TG 18:3_30:1

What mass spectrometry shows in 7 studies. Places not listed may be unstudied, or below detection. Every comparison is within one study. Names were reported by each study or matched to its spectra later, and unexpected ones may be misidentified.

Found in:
blood plasma (Homo sapiens)	3 studies
blood serum (Homo sapiens)	1 study
umbilical cord blood plasma (Homo sapiens)	1 study
liver (Mus musculus)	1 study
white adipose tissue (Myotis lucifugus)	1 study

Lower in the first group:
chronic 10% CCl4 vs olive oil control [liver of adult male mice]: 2.8x (n=6)